PPC4-2 – Probable protein phosphatase 2C 21, Arabidopsis thaliana

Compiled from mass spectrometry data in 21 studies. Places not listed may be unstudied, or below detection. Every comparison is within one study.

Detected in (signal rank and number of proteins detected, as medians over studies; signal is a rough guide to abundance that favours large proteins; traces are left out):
root [no. 1800 of 6600 (5 studies, 1400 to 2900)]
leaf epidermis (Arabidopsis thaliana with Fusarium graminearum) [no. 1800 of 3600 (1 study)]
leaf [no. 2000 of 3700 (3 studies, 600 to 2000)]
shoot [no. 2600 of 6000 (3 studies, 2400 to 3400)]
seed [no. 3000 of 7800 (1 study)]
seedling [no. 2600 of 5300 (8 studies, middle half 2100 to 2800)]
whole plant [no. 3100 of 4800 (4 studies, 1900 to 5500)]

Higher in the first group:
carbon starvation vs control with carbon, in atg5 knockout, in Arabidopsis thaliana plants: 1.6× (n=4)
carbon starvation vs control with carbon, in atg7 knockout, in Arabidopsis thaliana plants: 1.5× (n=4)
carbon starvation vs control with carbon, in atg8 nine-gene mutant, in Arabidopsis thaliana plants: 1.6× (n=4)